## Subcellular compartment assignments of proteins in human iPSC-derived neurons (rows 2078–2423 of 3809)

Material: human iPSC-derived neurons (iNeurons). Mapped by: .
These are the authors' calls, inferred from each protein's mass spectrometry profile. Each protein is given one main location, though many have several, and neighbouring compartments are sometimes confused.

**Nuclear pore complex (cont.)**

| gene | protein | note |
| --- | --- | --- |
| NUP37 | Nucleoporin Nup37 |  |
| NUP50 | Nuclear pore complex protein Nup50 |  |
| NUP62 | Nuclear pore glycoprotein p62 |  |
| NUP85 | Nuclear pore complex protein Nup85 |  |
| NUP93 | Nuclear pore complex protein Nup93 |  |
| PLCXD3 | PI-PLC X domain-containing protein 3 | UniProt's location: cytoplasm |
| RANGAP1 | Ran GTPase-activating protein 1 |  |
| SHC3 | SHC-transforming protein 3 |  |
| SUPT16H | FACT complex subunit SPT16 |  |

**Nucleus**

| symbol | protein | note |
| --- | --- | --- |
| AATF | Protein AATF |  |
| ABT1 | Activator of basal transcription 1 |  |
| ACTL6A | Actin-like protein 6A |  |
| ACTL6B | Actin-like protein 6B |  |
| ACTR5 | Actin-related protein 5 |  |
| ACTR6 | Actin-related protein 6 |  |
| ADAR | Double-stranded RNA-specific adenosine deaminase |  |
| ADNP | Activity-dependent neuroprotector homeobox protein |  |
| AFF3 | AF4/FMR2 family member 3 |  |
| AFF4 | AF4/FMR2 family member 4 |  |
| AHCTF1 | Protein ELYS |  |
| AHDC1 | Transcription factor Gibbin |  |
| AKAP8 | A-kinase anchor protein 8 |  |
| AKAP8L | A-kinase anchor protein 8-like |  |
| ALKBH5 | RNA demethylase ALKBH5 |  |
| ALYREF | Aly/REF export factor |  |
| ANAPC10 | Anaphase-promoting complex subunit 10 |  |
| ANAPC4 | Anaphase-promoting complex subunit 4 |  |
| ANKRD11 | Ankyrin repeat domain-containing protein 11 |  |
| ANKRD12 | Ankyrin repeat domain-containing protein 12 |  |
| API5 | Apoptosis inhibitor 5 |  |
| AQR | RNA helicase aquarius |  |
| ARID1A | AT-rich interactive domain-containing protein 1A |  |
| ARID3B | AT-rich interactive domain-containing protein 3B |  |
| ARL6IP6 | ADP-ribosylation factor-like protein 6-interacting protein 6 |  |
| ASXL3 | Putative Polycomb group protein ASXL3 |  |
| ATAD2B | ATPase family AAA domain-containing protein 2B |  |
| ATF7IP | Activating transcription factor 7-interacting protein 1 |  |
| ATXN7L3 | Ataxin-7-like protein 3 |  |
| BACC1 | BPTF-associated chromatin complex component 1 |  |
| BANP | Protein BANP |  |
| BAP1 | Ubiquitin carboxyl-terminal hydrolase BAP1 |  |
| BAZ1B | Tyrosine-protein kinase BAZ1B |  |
| BCAS2 | Pre-mRNA-splicing factor SPF27 |  |
| BCL7A | B-cell CLL/lymphoma 7 protein family member A |  |
| BCL7C | B-cell CLL/lymphoma 7 protein family member C |  |
| BCLAF1 | Bcl-2-associated transcription factor 1 |  |
| BCORL1 | BCL-6 corepressor-like protein 1 |  |
| BEND3 | BEN domain-containing protein 3 |  |
| BEND5 | BEN domain-containing protein 5 |  |
| BICD2 | Protein bicaudal D homolog 2 |  |
| BICRA | BRD4-interacting chromatin-remodeling complex-associated protein |  |
| BMS1 | Ribosome biogenesis protein BMS1 homolog |  |
| BOP1 | Ribosome biogenesis protein BOP1 |  |
| BPTF | Nucleosome-remodeling factor subunit BPTF |  |
| BRD2 | Bromodomain-containing protein 2 |  |
| BRD3 | Bromodomain-containing protein 3 |  |
| BRD4 | Bromodomain-containing protein 4 |  |
| BRD7 | Bromodomain-containing protein 7 |  |
| BRIX1 | Ribosome biogenesis protein BRX1 homolog |  |
| BRMS1L | Breast cancer metastasis-suppressor 1-like protein |  |
| BRPF3 | Bromodomain and PHD finger-containing protein 3 |  |
| BRWD3 | Bromodomain and WD repeat-containing protein 3 |  |
| BUD13 | BUD13 homolog |  |
| BUD31 | Protein BUD31 homolog |  |
| C15orf40 | UPF0235 protein C15orf40 |  |
| C19orf47 | Uncharacterized protein C19orf47 |  |
| C19orf53 | Leydig cell tumor 10 kDa protein homolog |  |
| C5orf24 | UPF0461 protein C5orf24 |  |
| CAAP1 | Caspase activity and apoptosis inhibitor 1 |  |
| CABIN1 | Calcineurin-binding protein cabin-1 |  |
| CAMKMT | Calmodulin-lysine N-methyltransferase |  |
| CARS1 | Cysteine--tRNA ligase, cytoplasmic | UniProt's location: cytoplasm |
| CASZ1 | Zinc finger protein castor homolog 1 |  |
| CBX4 | E3 SUMO-protein ligase CBX4 |  |
| CBX5 | Chromobox protein homolog 5 |  |
| CBX8 | Chromobox protein homolog 8 |  |
| CCDC12 | Coiled-coil domain-containing protein 12 |  |
| CCDC137 | Coiled-coil domain-containing protein 137 |  |
| CCDC71 | Coiled-coil domain-containing protein 71 |  |
| CCNH | Cyclin-H |  |
| CDC27 | Cell division cycle protein 27 homolog |  |
| CDC40 | Pre-mRNA-processing factor 17 |  |
| CDC5L | Cell division cycle 5-like protein |  |
| CDC73 | Parafibromin |  |
| CDK13 | Cyclin-dependent kinase 13 |  |
| CDK2AP1 | Cyclin-dependent kinase 2-associated protein 1 |  |
| CDK7 | Cyclin-dependent kinase 7 |  |
| CDK8 | Cyclin-dependent kinase 8 |  |
| CDKN2AIP | CDKN2A-interacting protein |  |
| CDYL | Chromodomain Y-like protein |  |
| CEBPG | CCAAT/enhancer-binding protein gamma |  |
| CEBPZ | CCAAT/enhancer-binding protein zeta |  |
| CELF1 | CUGBP Elav-like family member 1 |  |
| CENPB | Major centromere autoantigen B |  |
| CENPC | Centromere protein C |  |
| CENPV | Centromere protein V |  |
| CENPVL1 | Centromere protein V-like protein 1 |  |
| CEP135 | Centrosomal protein of 135 kDa | UniProt's location: cytoplasm and cytoskeleton |
| CEP290 | Centrosomal protein 290 |  |
| CGGBP1 | CGG triplet repeat-binding protein 1 |  |
| CHAMP1 | Chromosome alignment-maintaining phosphoprotein 1 |  |
| CHD1 | Chromodomain-helicase-DNA-binding protein 1 |  |
| CHD2 | Chromodomain-helicase-DNA-binding protein 2 |  |
| CHD3 | Chromodomain helicase DNA binding protein 3 |  |
| CHD4 | Chromodomain-helicase-DNA-binding protein 4 |  |
| CHD5 | Chromodomain-helicase-DNA-binding protein 5 |  |
| CHD6 | Chromodomain-helicase-DNA-binding protein 6 |  |
| CHD8 | Chromodomain-helicase-DNA-binding protein 8 |  |
| CHD9 | Chromodomain-helicase-DNA-binding protein 9 |  |
| CHTOP | Chromatin target of PRMT1 protein |  |
| CIC | Protein capicua homolog |  |
| CIZ1 | CDKN1A interacting zinc finger protein 1 |  |
| CMAS | N-acylneuraminate cytidylyltransferase |  |
| CMSS1 | Protein CMSS1 |  |
| CNTN6 | Contactin-6 | UniProt's location: cell membrane |
| COIL | Coilin |  |
| CPSF1 | Cleavage and polyadenylation specificity factor subunit 1 |  |
| CPSF2 | Cleavage and polyadenylation specificity factor subunit 2 |  |
| CPSF3 | Cleavage and polyadenylation specificity factor subunit 3 |  |
| CREB1 | Cyclic AMP-responsive element-binding protein 1 |  |
| CREBBP | CREB-binding protein |  |
| CSTF1 | Cleavage stimulation factor subunit 1 |  |
| CSTF2 | Cleavage stimulation factor subunit 2 |  |
| CSTF2T | Cleavage stimulation factor subunit 2 tau variant |  |
| CTCF | Transcriptional repressor CTCF |  |
| CTNNBL1 | Beta-catenin-like protein 1 |  |
| CWC15 | Spliceosome-associated protein CWC15 homolog |  |
| CWC22 | Pre-mRNA-splicing factor CWC22 homolog |  |
| CXXC1 | CXXC-type zinc finger protein 1 |  |
| CYP2S1 | Cytochrome P450 2S1 | UniProt's location: endoplasmic reticulum and microsome membrane |
| DACH1 | Dachshund homolog 1 |  |
| DACH2 | Dachshund homolog 2 |  |
| DDX18 | ATP-dependent RNA helicase DDX18 |  |
| DDX21 | Nucleolar RNA helicase 2 |  |
| DDX24 | ATP-dependent RNA helicase DDX24 |  |
| DDX27 | Probable ATP-dependent RNA helicase DDX27 |  |
| DDX31 | ATP-dependent DNA helicase DDX31 |  |
| DDX47 | Probable ATP-dependent RNA helicase DDX47 |  |
| DDX49 | Probable ATP-dependent RNA helicase DDX49 |  |
| DDX5 | Probable ATP-dependent RNA helicase DDX5 |  |
| DDX50 | ATP-dependent RNA helicase DDX50 |  |
| DDX51 | ATP-dependent RNA helicase DDX51 |  |
| DDX52 | Probable ATP-dependent RNA helicase DDX52 |  |
| DDX54 | ATP-dependent RNA helicase DDX54 |  |
| DGCR8 | Microprocessor complex subunit DGCR8 |  |
| DGKZ | Diacylglycerol kinase zeta |  |
| DHFR | Dihydrofolate reductase | UniProt's location: mitochondrion and cytoplasm |
| DHX15 | ATP-dependent RNA helicase DHX15 |  |
| DHX16 | Pre-mRNA-splicing factor ATP-dependent RNA helicase DHX16 |  |
| DHX37 | Probable ATP-dependent RNA helicase DHX37 |  |
| DHX38 | Pre-mRNA-splicing factor ATP-dependent RNA helicase PRP16 |  |
| DHX9 | ATP-dependent RNA helicase A |  |
| DIDO1 | Death-inducer obliterator 1 |  |
| DIMT1 | Dimethyladenosine transferase |  |
| DIS3 | Exosome complex exonuclease RRP44 |  |
| DKC1 | H/ACA ribonucleoprotein complex subunit DKC1 |  |
| DMAP1 | DNA methyltransferase 1-associated protein 1 |  |
| DNAJC8 | DnaJ homolog subfamily C member 8 |  |
| DNAJC9 | DnaJ homolog subfamily C member 9 |  |
| DNMT3A | DNA (cytosine-5)-methyltransferase 3A |  |
| DNTTIP2 | Deoxynucleotidyltransferase terminal-interacting protein 2 |  |
| DPF1 | Double PHD fingers 1 |  |
| DUSP11 | RNA/RNP complex-1-interacting phosphatase |  |
| EBF1 | Transcription factor COE1 |  |
| EBF2 | Transcription factor COE2 |  |
| EED | Polycomb protein EED |  |
| EHMT1 | Histone-lysine N-methyltransferase EHMT1 |  |
| EHMT2 | Histone-lysine N-methyltransferase EHMT2 |  |
| ELAVL1 | ELAV-like protein 1 |  |
| EMG1 | Ribosomal RNA small subunit methyltransferase NEP1 |  |
| ENY2 | Transcription and mRNA export factor ENY2 |  |
| EP400 | E1A-binding protein p400 |  |
| EPC2 | Enhancer of polycomb homolog 2 |  |
| ERCC3 | General transcription and DNA repair factor IIH helicase/translocase subunit XPB |  |
| ERH | Enhancer of rudimentary homolog |  |
| ESF1 | ESF1 homolog |  |
| ESS2 | Splicing factor ESS-2 homolog |  |
| EWSR1 | RNA-binding protein EWS |  |
| EXOSC1 | Exosome complex component CSL4 |  |
| EXOSC2 | Exosome complex component RRP4 |  |
| EXOSC4 | Exosome complex component RRP41 |  |
| EXOSC5 | Exosome complex component RRP46 |  |
| EXOSC6 | Exosome complex component MTR3 |  |
| EZH1 | Histone-lysine N-methyltransferase EZH1 |  |
| FBL | rRNA 2'-O-methyltransferase fibrillarin |  |
| FBLL1 | RNA 2'-O-methyltransferase FBLL1 |  |
| FBXL19 | F-box/LRR-repeat protein 19 |  |
| FBXO11 | F-box only protein 11 |  |
| FBXO28 | F-box only protein 28 |  |
| FCF1 | rRNA-processing protein FCF1 homolog |  |
| FIZ1 | Flt3-interacting zinc finger protein 1 |  |
| FNBP4 | Formin-binding protein 4 |  |
| FOXK2 | Forkhead box protein K2 |  |
| FSAF1 | 40S small subunit processome assembly factor 1 |  |
| FTSJ3 | pre-rRNA 2'-O-ribose RNA methyltransferase FTSJ3 |  |
| FYTTD1 | UAP56-interacting factor |  |
| FZR1 | Fizzy-related protein homolog |  |
| GATAD2B | Transcriptional repressor p66-beta |  |
| GLYR1 | Cytokine-like nuclear factor N-PAC |  |
| GNL2 | Nucleolar GTP-binding protein 2 |  |
| GNL3 | Guanine nucleotide-binding protein-like 3 |  |
| GNL3L | Guanine nucleotide-binding protein-like 3-like protein |  |
| GPLD1 | Phosphatidylinositol-glycan-specific phospholipase D | UniProt's location: secreted |
| GRWD1 | Glutamate-rich WD repeat-containing protein 1 |  |
| GTF2H2 | General transcription factor IIH subunit 2 |  |
| GTF2H3 | General transcription factor IIH subunit 3 |  |
| GTF2H4 | General transcription factor IIH subunit 4 |  |
| GTF2I | General transcription factor II-I |  |
| GTF3C1 | General transcription factor 3C polypeptide 1 |  |
| GTF3C3 | General transcription factor 3C polypeptide 3 |  |
| GTPBP4 | GTP-binding protein 4 |  |
| H1-0 | Histone H1.0 |  |
| H1-4 | Histone H1.4 |  |
| H1-5 | Histone H1.5 |  |
| H2AC18 | Histone H2A type 2-A |  |
| H2AX | Histone H2AX |  |
| H2AZ1 | Histone H2A.Z |  |
| H2BK1 | Histone H2B type 2-K1 |  |
| H3-3A | Histone H3.3 |  |
| H3-7 | Histone H3-7 |  |
| H4C1 | Histone H4 |  |
| HBA1 | Hemoglobin subunit alpha |  |
| HCFC1 | Host cell factor 1 |  |
| HDAC2 | Histone deacetylase 2 |  |
| HIC2 | Hypermethylated in cancer 2 protein |  |
| HIRA | Protein HIRA |  |
| HLTF | Helicase-like transcription factor |  |
| HMCES | Abasic site processing protein HMCES |  |
| HMG20A | High mobility group protein 20A |  |
| HMGA1 | High mobility group protein HMG-I/HMG-Y |  |
| HMGA2 | High mobility group protein HMGI-C |  |
| HMGB1 | High mobility group protein B1 |  |
| HMGB2 | High mobility group protein B2 |  |
| HMGB3 | High mobility group protein B3 |  |
| HMGN1 | Non-histone chromosomal protein HMG-14 |  |
| HMGN2 | Non-histone chromosomal protein HMG-17 |  |
| HMGN4 | High mobility group nucleosome-binding domain-containing protein 4 |  |
| HMGXB4 | HMG domain-containing protein 4 |  |
| HNRNPA0 | Heterogeneous nuclear ribonucleoprotein A0 |  |
| HNRNPA3 | Heterogeneous nuclear ribonucleoprotein A3 |  |
| HNRNPC | Heterogeneous nuclear ribonucleoprotein C |  |
| HNRNPK | Heterogeneous nuclear ribonucleoprotein K |  |
| HNRNPL | Heterogeneous nuclear ribonucleoprotein L |  |
| HNRNPM | Heterogeneous nuclear ribonucleoprotein M |  |
| HNRNPR | Heterogeneous nuclear ribonucleoprotein R |  |
| HNRNPU | Heterogeneous nuclear ribonucleoprotein U |  |
| HNRNPUL2 | Heterogeneous nuclear ribonucleoprotein U-like protein 2 |  |
| HOMER3 | Homer protein homolog 3 | UniProt's location: cytoplasm and postsynaptic density |
| HP1BP3 | Heterochromatin protein 1-binding protein 3 |  |
| IK | Protein Red |  |
| IKZF4 | IKAROS family zinc finger 4 |  |
| IMP3 | U3 small nucleolar ribonucleoprotein protein IMP3 |  |
| IMP4 | U3 small nucleolar ribonucleoprotein protein IMP4 |  |
| ING3 | Inhibitor of growth protein 3 |  |
| INO80 | Chromatin-remodeling ATPase INO80 |  |
| INO80B | INO80 complex subunit B |  |
| INO80C | INO80 complex subunit C |  |
| INTS10 | Integrator complex subunit 10 |  |
| INTS12 | Integrator complex subunit 12 |  |
| INTS13 | Integrator complex subunit 13 |  |
| INTS2 | Integrator complex subunit 2 |  |
| INTS6 | Integrator complex subunit 6 |  |
| INTS7 | Integrator complex subunit 7 |  |
| INTS9 | Integrator complex subunit 9 |  |
| ISG20L2 | Interferon-stimulated 20 kDa exonuclease-like 2 |  |
| ISL1 | Insulin gene enhancer protein ISL-1 |  |
| ISL2 | Insulin gene enhancer protein ISL-2 |  |
| IWS1 | Protein IWS1 homolog |  |
| JPH4 | Junctophilin-4 | UniProt's location: cell membrane and endoplasmic reticulum |
| KAT14 | Cysteine-rich protein 2-binding protein |  |
| KAT2A | Histone acetyltransferase KAT2A |  |
| KAT5 | Histone acetyltransferase KAT5 |  |
| KAT6A | Histone acetyltransferase KAT6A |  |
| KAT7 | Histone acetyltransferase KAT7 |  |
| KAT8 | Histone acetyltransferase KAT8 |  |
| KDM1B | Lysine-specific histone demethylase 2 |  |
| KDM3B | Lysine-specific demethylase 3B |  |
| KDM6A | Lysine-specific demethylase 6A |  |
| KHDRBS1 | KH domain-containing, RNA-binding, signal transduction-associated protein 1 |  |
| KHDRBS2 | KH domain-containing, RNA-binding, signal transduction-associated protein 2 |  |
| KHDRBS3 | KH RNA binding domain containing, signal transduction associated 3 |  |
| KHSRP | Far upstream element-binding protein 2 |  |
| KIAA1958 | Uncharacterized protein KIAA1958 |  |
| KIN | DNA/RNA-binding protein KIN17 |  |
| KLF12 | Krueppel-like factor 12 |  |
| KMT2A | Histone-lysine N-methyltransferase 2A |  |
| KMT2B | Histone-lysine N-methyltransferase 2B |  |
| KMT2C | Histone-lysine N-methyltransferase 2C |  |
| KMT5B | Histone-lysine N-methyltransferase KMT5B |  |
| KNOP1 | Lysine-rich nucleolar protein 1 |  |
| KPNA6 | Importin subunit alpha-7 |  |
| KRR1 | KRR1 small subunit processome component homolog |  |
| L3MBTL3 | Lethal(3)malignant brain tumor-like protein 3 |  |
| LAS1L | Ribosomal biogenesis protein LAS1L |  |
| LCORL | Ligand-dependent nuclear receptor corepressor-like protein |  |
| LIG3 | DNA ligase 3 |  |
| LMNA | Prelamin-A/C |  |
| LMNB1 | Lamin-B1 |  |
| LMNB2 | Lamin-B2 |  |
| LRIF1 | Ligand-dependent nuclear receptor-interacting factor 1 |  |
| LRWD1 | Leucine-rich repeat and WD repeat-containing protein 1 |  |
| LYAR | Cell growth-regulating nucleolar protein |  |
| MAB21L1 | Putative nucleotidyltransferase MAB21L1 |  |
| MACROH2A1 | Core histone macro-H2A.1 |  |
| MACROH2A2 | Core histone macro-H2A.2 |  |
| MAD2L2 | Mitotic spindle assembly checkpoint protein MAD2B |  |
| MAFG | Transcription factor MafG |  |
| MAGOHB | Protein mago nashi homolog 2 |  |
| MAK16 | Protein MAK16 homolog |  |
| MAPK3 | Mitogen-activated protein kinase 3 |  |
| MATR3 | Matrin-3 |  |
| MAU2 | MAU2 chromatid cohesion factor homolog |  |
| MAZ | Myc-associated zinc finger protein |  |
| MBD1 | Methyl-CpG-binding domain protein 1 |  |
| MBD2 | Methyl-CpG-binding domain protein 2 |  |
| MBD3 | Methyl-CpG-binding domain protein 3 |  |
| MBTD1 | MBT domain-containing protein 1 |  |
| MCM5 | DNA replication licensing factor MCM5 |  |
| MCM6 | DNA replication licensing factor MCM6 |  |
| MCRS1 | Microspherule protein 1 |  |
| MDC1 | Mediator of DNA damage checkpoint protein 1 |  |
| MECP2 | Methyl-CpG-binding protein 2 |  |
| MED11 | Mediator of RNA polymerase II transcription subunit 11 |  |
| MED12 | Mediator of RNA polymerase II transcription subunit 12 |  |
| MED14 | Mediator of RNA polymerase II transcription subunit 14 |  |
| MED16 | Mediator of RNA polymerase II transcription subunit 16 |  |
| MED20 | Mediator of RNA polymerase II transcription subunit 20 |  |
| MED23 | Mediator of RNA polymerase II transcription subunit 23 |  |
| MED27 | Mediator of RNA polymerase II transcription subunit 27 |  |
| MED4 | Mediator of RNA polymerase II transcription subunit 4 |  |
| MED8 | Mediator of RNA polymerase II transcription subunit 8 |  |
| MEN1 | Menin |  |
| MFAP1 | Microfibrillar-associated protein 1 |  |
| MIDEAS | Mitotic deacetylase associated SANT domain protein |  |
| MKI67 | Proliferation marker protein Ki-67 |  |
| MLH1 | DNA mismatch repair protein Mlh1 |  |
| MLLT1 | Protein ENL |  |
| MOB1A | MOB kinase activator 1A |  |
| MORF4L1 | Mortality factor 4-like protein 1 |  |
| MORF4L2 | Mortality factor 4-like protein 2 |  |
| MPHOSPH6 | M-phase phosphoprotein 6 |  |
| MPHOSPH8 | M-phase phosphoprotein 8 |  |
| MPND | MPN domain containing |  |
| MRGBP | MRG/MORF4L-binding protein |  |
| MRTO4 | mRNA turnover protein 4 homolog |  |
| MSANTD4 | Myb/SANT-like DNA-binding domain-containing protein 4 |  |